## Mus musculus Eif2ak1 Eukaryotic translation initiation factor 2-alpha kinase 1

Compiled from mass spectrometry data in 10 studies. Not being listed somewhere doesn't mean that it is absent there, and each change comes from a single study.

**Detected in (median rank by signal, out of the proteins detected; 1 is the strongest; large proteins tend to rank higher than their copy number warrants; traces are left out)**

- reticulocytes  no. 590 of 2000 (1 study)
- femur  no. 2400 of 6200 (1 study)
- forearm bone  no. 2500 of 6400 (1 study)
- pelvis  no. 2500 of 6100 (1 study)
- spleen  no. 3500 of 7900 (6 studies, 1700 to 5800)
- skeletal muscle  no. 4400 of 7500 (2 studies, 2900 to 5800)

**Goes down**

- tibial bone marrow of adult male C57BL/6JCrl mice | adenine-induced chronic kidney disease vs control diet, both vehicle-treated | 2x (n=5)
- mouse oocytes and preimplantation embryos | late 2-cell embryo vs late 1-cell embryo | quantified only in late 1-cell (n=3)
- sorted blood reticulocytes of mice | Ube2h conditional knockout (Vav1-Cre) vs wild type | 1.3x (n=3)
- sorted blood reticulocytes of mice | Maea conditional knockout (Vav1-Cre) vs wild type | 1.4x (n=2)